## Mus musculus Vacuolar protein sorting-associated protein 26B (Vps26b) (entries 1 to 181 of 363)

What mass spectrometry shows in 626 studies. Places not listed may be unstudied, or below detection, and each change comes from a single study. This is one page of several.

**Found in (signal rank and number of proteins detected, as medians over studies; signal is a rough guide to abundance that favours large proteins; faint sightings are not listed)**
primary neurons | no. 530 of 9200 (1 study)
Hepa 1-6 cells | no. 590 of 7800 (1 study)
cortico-hippocampal neurons | no. 430 of 3800 (1 study)
hippocampal neurons | no. 750 of 7300 (2 studies, 730 to 760)
glomeruli | no. 1100 of 9700 (1 study)
thalamus | no. 800 of 5200 (2 studies, 700 to 900)
mixed forebrain culture | no. 640 of 3300 (1 study)
blood myeloid cells | no. 860 of 6000 (1 study)
cortical astrocytes | no. 910 of 6500 (1 study)
nucleus pulposus | no. 770 of 4300 (1 study)
neocortex | no. 910 of 5100 (1 study)
peripheral nerve | no. 710 of 2900 (1 study)
thymus | no. 1200 of 7800 (3 studies, 1100 to 1800)
cerebral cortex | no. 900 of 4500 (15 studies, middle half 800 to 970)
subcutaneous white adipose tissue | no. 1000 of 6100 (3 studies, 890 to 2000)
bone marrow neutrophils | no. 850 of 4000 (3 studies, 760 to 1300)
forebrain excitatory neurons | no. 920 of 4700 (1 study)
brain | no. 930 of 4700 (44 studies, middle half 820 to 1100)
cultured hippocampal neurons | no. 900 of 4400 (1 study)
hippocampus | no. 890 of 4200 (44 studies, middle half 760 to 1000)
gonadal adipose tissue | no. 1100 of 6400 (1 study)
glomerular endothelial cells | no. 900 of 4000 (1 study)
reticulocytes | no. 630 of 2000 (1 study)
striatum | no. 1000 of 5400 (8 studies, middle half 940 to 1500)
cortical neurons | no. 1000 of 4900 (9 studies, middle half 800 to 1300)
prefrontal cortex | no. 1100 of 5600 (4 studies, 830 to 1400)
hypothalamus | no. 930 of 3900 (9 studies, middle half 840 to 1000)
NSC-34 cells | no. 1200 of 6300 (1 study)
large intestine | no. 1300 of 7300 (1 study)
brainstem | no. 1100 of 5000 (2 studies, 840 to 1300)
cerebellum | no. 920 of 3600 (11 studies, middle half 850 to 1900)
midbrain | no. 1100 of 5100 (1 study)
neuroblastoma tumor | no. 1400 of 8200 (2 studies, 1200 to 1600)
bone marrow | no. 1200 of 6200 (3 studies, 1100 to 1900)
corpus callosum | no. 1100 of 5100 (2 studies, 1000 to 1200)
cortical cultures (Mus musculus with Human alphaherpesvirus 1) | no. 1000 of 4100 (1 study)
cortical neurons (Mus musculus with West Nile virus) | no. 1100 of 4800 (1 study)
liver sinusoidal endothelial cells | no. 1300 of 6500 (1 study)
MIN6 cells | no. 1500 of 8300 (1 study)
Hoxb8-derived neutrophils | no. 1000 of 3900 (1 study)
spinal cord stem cell cultures | no. 1200 of 4900 (1 study)
cortex | no. 960 of 3400 (4 studies, 590 to 1800)
circle of Willis | no. 1000 of 4000 (1 study)
frontal cortex | no. 1100 of 4200 (3 studies, 880 to 1700)
pancreatic cancer organoids | no. 1200 of 5100 (1 study)
T cells | no. 1300 of 6100 (3 studies, 1300 to 1600)
neural retina | no. 1300 of 6200 (2 studies, 1000 to 1700)
spinal cord macrophages | no. 1600 of 8400 (1 study)
skin fibroblasts | no. 1300 of 5400 (1 study)
paw skin | no. 1500 of 6900 (2 studies, 1400 to 1700)
synovial fluid cells | no. 1000 of 3100 (1 study)
medial prefrontal cortex | no. 890 of 2400 (1 study)
mesangial cells | no. 1100 of 3500 (1 study)
embryonic cerebral cortex | no. 1400 of 6200 (2 studies, 1300 to 1600)
kidney glomerulus | no. 1700 of 8800 (1 study)
cultured microglia | no. 1600 of 7000 (1 study)
retina | no. 1000 of 3100 (13 studies, middle half 950 to 1100)
thoracic aorta | no. 1700 of 7900 (1 study)
sciatic nerve | no. 1400 of 5500 (6 studies, 590 to 1700)
bone marrow inflammatory monocytes | no. 1500 of 6700 (1 study)
activated CD4+ T cells | no. 1300 of 4600 (2 studies, 1000 to 1500)
spinal cord | no. 1100 of 3400 (4 studies, 800 to 1900)
B16-F10 cells | no. 1600 of 7400 (1 study)
forebrain | no. 1300 of 4700 (2 studies, 920 to 1700)
dorsal root ganglion macrophages | no. 840 of 1900 (1 study)
subcutaneous adipose tissue | no. 1500 of 6200 (2 studies, 1200 to 1900)
peritoneal macrophages | no. 1600 of 6800 (1 study)
AML cells | no. 1500 of 5600 (1 study)
ventral tegmental area | no. 1100 of 3200 (1 study)
nucleus accumbens | no. 780 of 1500 (3 studies, 650 to 880)
dentate gyrus granule cell layer | no. 1200 of 3700 (1 study)
CD8+ T cells | no. 1600 of 6500 (14 studies, middle half 1500 to 1900)
lung fibroblasts | no. 1700 of 7100 (1 study)
lymph node T cells | no. 1700 of 7000 (1 study)
hippocampal CA pyramidal cell layer | no. 1200 of 3800 (1 study)
N9 microglia | no. 1600 of 6300 (1 study)
CD4+ T cells | no. 1700 of 7100 (7 studies, 1200 to 2700)
primary hepatocytes | no. 1400 of 4900 (2 studies, 1000 to 1900)
olfactory bulb | no. 1200 of 3600 (3 studies, 630 to 1600)
cardiac outflow tract | no. 1600 of 6200 (1 study)
tibialis anterior muscle | no. 1100 of 3000 (1 study)
natural killer cells | no. 1400 of 4600 (2 studies, 1300 to 1500)
leukemia stem cells | no. 1600 of 6100 (2 studies, 800 to 2400)
alveolar macrophages | no. 1300 of 4000 (1 study)
gonadal white adipocytes | no. 1800 of 7600 (1 study)
visceral adipose tissue | no. 1700 of 6300 (2 studies, 1200 to 2200)
microglia | no. 1600 of 6000 (9 studies, middle half 1200 to 2300)
pancreatic islets | no. 1600 of 5900 (5 studies, 1300 to 2800)
inhibitory forebrain neurons | no. 1300 of 3800 (1 study)
podocytes | no. 1600 of 5500 (2 studies, 980 to 2200)
spleen T cells | no. 1200 of 3300 (1 study)
posterior presomitic mesoderm | no. 1800 of 7400 (1 study)
abscess interface (Mus musculus with Staphylococcus aureus) | no. 1000 of 2200 (1 study)
dorsal root ganglion | no. 1900 of 7900 (3 studies, 1600 to 2300)
small intestine | no. 1700 of 6000 (2 studies)
activated splenocytes | no. 1500 of 5000 (1 study)
cortical cultures | no. 1400 of 4200 (1 study)
AML12 cells | no. 1700 of 5800 (2 studies, 1500 to 1900)
blood progenitor cells | no. 2000 of 8300 (1 study)
anterior presomitic mesoderm | no. 1900 of 7500 (1 study)
pericytes | no. 1600 of 5000 (1 study)
hematopoietic progenitor cells | no. 1800 of 6600 (1 study)
hippocampal slice culture | no. 930 of 1800 (1 study)
naive CD8+ T cells | no. 1500 of 4700 (2 studies, 1100 to 1900)
IMG microglial cells | no. 2000 of 7700 (2 studies, 1800 to 2100)
T-cell blasts | no. 1400 of 4100 (1 study)
caudate putamen | no. 860 of 1500 (1 study)
somites | no. 2000 of 7500 (1 study)
bone marrow monocytes | no. 1500 of 4100 (1 study)
epididymal white adipose tissue | no. 1700 of 5500 (4 studies, 1300 to 2000)
tenocytes | no. 1800 of 6200 (1 study)
lung | no. 1700 of 5700 (18 studies, middle half 1300 to 2100)
Ba/F3 cells | no. 1600 of 4900 (3 studies, 1600 to 1900)
motor cortex | no. 1100 of 2100 (1 study)
aortic root | no. 1100 of 2400 (1 study)
medial forebrain bundle | no. 890 of 1500 (1 study)
lung neutrophils | no. 1500 of 4000 (2 studies, 780 to 2200)
Purkinje cells | no. 1200 of 2600 (1 study)
cerebrospinal fluid | no. 1200 of 2800 (1 study)
LM3 cells | no. 1800 of 5800 (1 study)
cytotoxic T cells | no. 1900 of 6600 (5 studies, 1900 to 2300)
bone marrow-derived macrophages | no. 1800 of 5600 (10 studies, middle half 1400 to 2100)
calvarial osteoblasts | no. 1700 of 4800 (1 study)
astrocytes | no. 2000 of 6800 (2 studies, 1600 to 2400)
naive CD4+ T cells | no. 1500 of 3800 (3 studies, 1000 to 1500)
Th2 cells | no. 2000 of 7200 (2 studies, 2000 to 2100)
stomach | no. 2100 of 7700 (3 studies, 1400 to 2100)
ventral mesencephalon | no. 930 of 1500 (1 study)
jejunum | no. 1800 of 5400 (3 studies, 1600 to 2700)
dentate gyrus | no. 1500 of 3800 (2 studies, 1400 to 1600)
Th17 cells | no. 1700 of 4600 (2 studies, 1200 to 2100)
neural progenitor cells | no. 1700 of 4600 (2 studies, 710 to 2600)
fibroblasts | no. 2000 of 6400 (2 studies, 1600 to 2300)
pancreas | no. 2100 of 7400 (2 studies, 1900 to 2400)
calvaria | no. 1700 of 4600 (1 study)
embryonic fibroblasts | no. 1800 of 5300 (24 studies, middle half 1500 to 2200)
brain endothelial cells | no. 1600 of 4300 (5 studies, 1200 to 2300)
lung tumor | no. 1800 of 5000 (2 studies, 1600 to 1900)
diaphragm | no. 2000 of 6100 (1 study)
aorta | no. 1700 of 4400 (3 studies, 1400 to 2100)
C2C12 cells | no. 2000 of 6100 (2 studies, 1800 to 2200)
cerebral microvessels | no. 1200 of 2300 (1 study)
splenic red pulp macrophages | no. 2100 of 6400 (1 study)
spleen | no. 2100 of 6600 (11 studies, middle half 1900 to 2400)
Paneth cells | no. 1700 of 4600 (1 study)
kidney abscess (Mus musculus with Staphylococcus aureus) | no. 1200 of 2100 (1 study)
granulosa cells | no. 1500 of 3200 (1 study)
head | no. 2000 of 5800 (1 study)
liver endothelial cells | no. 1700 of 4100 (1 study)
lens fiber cells | no. 1300 of 2300 (1 study)
3T3-L1 adipocytes | no. 1300 of 2200 (1 study)
Paneth cells (Mus musculus with Salmonella enterica) | no. 1800 of 4600 (1 study)
preosteoclasts | no. 2000 of 5600 (1 study)
superior mesenteric artery | no. 1300 of 2400 (1 study)
bone marrow-derived dendritic cells | no. 1600 of 3200 (1 study)
γδT17 cells | no. 2100 of 6100 (1 study)
adipose tissue | no. 2200 of 6500 (1 study)
cortical thymic epithelial cells | no. 1500 of 2900 (1 study)
NCU10K cells | no. 1700 of 3600 (1 study)
spinal cord neural stem cells | no. 2000 of 5400 (1 study)
sublingual gland | no. 1700 of 3900 (1 study)
glomerulus | no. 2000 of 5100 (4 studies, 1200 to 3600)
hepatoma cells | no. 2600 of 8600 (1 study)
monocytic MDSCs | no. 1200 of 1900 (1 study)
NIH-3T3 cells | no. 2000 of 4900 (5 studies, 1500 to 2400)
reprogrammed hepatocytes | no. 1800 of 3800 (1 study)
B16 cells | no. 2100 of 5600 (1 study)
tail tendon | no. 1400 of 2300 (1 study)
brown adipose tissue | no. 2000 of 4600 (9 studies, middle half 1600 to 2200)
BV-2 cells | no. 2300 of 6200 (3 studies, 1600 to 3200)
kidney cortex | no. 1200 of 1800 (1 study)
mammary tumor cells | no. 1500 of 2800 (2 studies, 1300 to 1700)
activated T cells | no. 1400 of 2300 (1 study)
embryo head | no. 2500 of 7400 (1 study)
kidney | no. 2200 of 5700 (19 studies, middle half 1800 to 2400)
heart left ventricle | no. 2100 of 5000 (3 studies, 1400 to 2600)
small cell lung cancer cells | no. 2200 of 5700 (1 study)
Pfa1 cells | no. 1900 of 4100 (1 study)
forearm bone | no. 2300 of 6400 (1 study)
submandibular gland | no. 1800 of 3900 (1 study)
quadriceps muscle | no. 1900 of 4200 (2 studies, 1400 to 2400)